**eif3eb (Eukaryotic translation initiation factor 3 subunit E), Danio rerio [A0A0R4IAQ1]**

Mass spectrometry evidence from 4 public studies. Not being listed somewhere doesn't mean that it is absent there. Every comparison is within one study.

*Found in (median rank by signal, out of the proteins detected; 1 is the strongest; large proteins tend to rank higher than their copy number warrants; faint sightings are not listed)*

embryo | rank 710 of 1500 (1 study)
retina | rank 900 of 1300 (1 study)
eye | rank 1500 of 2700 (1 study)
liver | rank 3600 of 5200 (1 study)

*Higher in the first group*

whole eyes of adult zebrafish; bbs1 knockout vs wild type: 2.4x (n=4)